## Homo sapiens Mitochondrial GTPase 1 (E9PI62)

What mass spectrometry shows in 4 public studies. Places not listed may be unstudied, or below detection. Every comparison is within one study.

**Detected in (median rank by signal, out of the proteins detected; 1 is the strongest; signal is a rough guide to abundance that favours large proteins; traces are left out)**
SUM159PT cells: #3700 of 7200 (1 study)
K029A cells: #4600 of 6600 (1 study)
ARPE-19 cells: #5300 of 8300 (1 study)

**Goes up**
human Hep3B hepatoma cells with endogenous PNPLA3 (HiBiT-tagged); PNPLA3-I148M vs wild-type PNPLA3: 1.4× (n=8)

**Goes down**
differentiated polarized monolayers of human ARPE-19 cells; LPS (24 h) vs untreated: 1.7× (n=3)